Oryza sativa PAE1 (Proteasome subunit alpha type-5)

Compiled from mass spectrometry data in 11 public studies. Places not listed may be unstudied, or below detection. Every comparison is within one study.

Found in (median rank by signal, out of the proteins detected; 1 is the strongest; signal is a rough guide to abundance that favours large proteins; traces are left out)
cultured cells  no. 110 of 1900 (1 study)
shoot  no. 270 of 4300 (1 study)
shoot (Oryza sativa with Rhizoctonia solani)  no. 270 of 4300 (1 study)
seed  no. 350 of 6000 (1 study)
leaf  no. 370 of 6200 (7 studies, 240 to 1500)
seedling  no. 380 of 4200 (1 study)
leaf (Oryza sativa with Magnaporthe oryzae)  no. 350 of 2300 (1 study)
anther  no. 580 of 1700 (1 study)

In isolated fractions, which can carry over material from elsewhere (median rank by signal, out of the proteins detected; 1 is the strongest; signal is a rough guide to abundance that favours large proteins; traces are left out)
shoot, extracellular vesicles  no. 540 of 3900 (1 study)
shoot, extracellular vesicles (Oryza sativa with Rhizoctonia solani)  no. 530 of 3300 (1 study)